Rattus norvegicus Abat, 4-aminobutyrate aminotransferase, mitochondrial

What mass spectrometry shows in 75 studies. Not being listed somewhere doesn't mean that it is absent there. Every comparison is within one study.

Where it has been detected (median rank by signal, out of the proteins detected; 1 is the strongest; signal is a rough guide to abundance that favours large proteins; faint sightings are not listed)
- medial amygdala — #73 of 4500 (1 study)
- spinal dorsal horn — #46 of 1700 (1 study)
- cerebellar white matter — #79 of 4900 (1 study)
- cerebellum molecular layer — #120 of 5100 (1 study)
- nucleus accumbens — #170 of 5900 (2 studies, 140 to 210)
- lateral septum — #170 of 3800 (1 study)
- spinal cord — #220 of 5500 (4 studies, 140 to 240)
- frontal cortex — #230 of 5800 (2 studies)
- neocortex — #200 of 3300 (1 study)
- brain — #200 of 3200 (9 studies, middle half 150 to 260)
- hippocampus — #230 of 4000 (11 studies, middle half 170 to 300)
- retina — #120 of 690 (1 study)
- neurointermediate lobe of pituitary — #420 of 7400 (2 studies, 420 to 430)
- kidney tubules — #390 of 5900 (1 study)
- trigeminal ganglion — #380 of 4800 (1 study)
- medial prefrontal cortex — #410 of 4500 (1 study)
- cochlea — #320 of 2000 (1 study)
- liver — #400 of 3000 (14 studies, middle half 210 to 490)
- glomerulus — #570 of 6200 (1 study)
- visual cortex — #350 of 1900 (1 study)
- cerebral cortex — #500 of 3900 (1 study)
- ependymal cells — #280 of 1100 (1 study)
- oligodendrocyte precursor cells — #510 of 3400 (1 study)
- Sertoli cells — #630 of 4400 (1 study)
- kidney — #640 of 4000 (6 studies, 340 to 760)
- primary hepatocytes — #530 of 2200 (1 study)
- spermatocytes — #770 of 4300 (1 study)
- cortical neurons — #680 of 3300 (2 studies, 560 to 810)
- testis — #850 of 3000 (4 studies, 470 to 1300)
- INS-1E cells — #1300 of 6300 (2 studies, 1200 to 1400)
- liver microtissues — #550 of 880 (1 study)
- INS-1 832/13 cells — #1200 of 3200 (1 study)
- spermatids — #1500 of 4200 (1 study)
- INS-1 cells — #2000 of 5000 (1 study)
- prostate — #2000 of 3900 (1 study)
- PC12 cells — #2300 of 3900 (1 study)
- heart primordium — #3300 of 7200 (1 study)
- thymus — #2700 of 3800 (1 study)

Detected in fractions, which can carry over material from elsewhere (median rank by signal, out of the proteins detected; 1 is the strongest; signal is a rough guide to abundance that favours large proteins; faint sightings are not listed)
- hippocampus, synaptosomes — #75 of 2100 (1 study)
- prefrontal cortex, cytosol — #57 of 1200 (2 studies, 56 to 58)
- prefrontal cortex, synaptosomes — #79 of 1800 (1 study)
- cultured neurons, membranes — #93 of 2300 (1 study)
- frontal cortex, synaptosomes — #180 of 6700 (1 study)
- hippocampus, synaptoneurosomes — #160 of 3800 (1 study)
- striatum, membranes — #140 of 2400 (1 study)
- prefrontal cortex, synaptosol — #110 of 850 (1 study)
- prefrontal cortex, non-synaptic mitochondria — #140 of 960 (1 study)
- outer renal cortex, depleted of abundant proteins — #180 of 1500 (1 study)
- juxtamedullary renal cortex, depleted of abundant proteins — #200 of 1500 (1 study)
- INS-1E cells, membranes — #920 of 9300 (1 study)
- liver, microsomes — #1500 of 5400 (1 study)
- INS-1E cells, nucleus — #2700 of 9300 (1 study)

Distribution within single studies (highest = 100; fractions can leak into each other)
- brain 100, kidney 38, liver 37, testis 20
- kidney 100, testis 57
- brain 100, kidney 47, liver 38, testis 28
- fractions of INS-1E cells: membranes 100, whole 78, nucleus 25, cytoplasm 2

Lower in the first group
- bile acid diet (1% w/w, 10 days) vs control diet [colonic epithelial cells isolated from male Wistar Munich rats]: 1.5-fold (n=5)

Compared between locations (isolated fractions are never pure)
- brain vs liver [Rattus norvegicus]: 2.7-fold higher (n=3)
- cytoplasm vs total lysate [Rattus norvegicus INS-1E cells]: 51-fold lower (n=3)
- nucleus vs total lysate [Rattus norvegicus INS-1E cells]: 3.2-fold lower (n=3)
- tubules vs glomeruli, after ex vivo perifusion [Rattus norvegicus]: 1.8-fold higher (n=3)
- liver vs brain [Rattus norvegicus]: 2.9-fold lower (n=8, technical repeats)
- lung vs kidney [Rattus norvegicus]: quantified only in kidney (n=4)
- testis vs kidney [Rattus norvegicus]: 1.7-fold lower (n=4)